# Rtc1 – Probable RNA 3'-terminal phosphate cyclase-like protein, Drosophila melanogaster

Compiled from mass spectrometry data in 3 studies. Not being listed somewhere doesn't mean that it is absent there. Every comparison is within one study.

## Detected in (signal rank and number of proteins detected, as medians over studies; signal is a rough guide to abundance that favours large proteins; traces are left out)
• larva [rank 1800 of 5000 (1 study)]
• prepupa [rank 2600 of 6900 (1 study)]
• S2R+ cells [rank 2700 of 4200 (1 study)]

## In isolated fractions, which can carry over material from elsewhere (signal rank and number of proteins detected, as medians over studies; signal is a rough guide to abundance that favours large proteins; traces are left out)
• embryo, nucleus [rank 990 of 3600 (1 study)]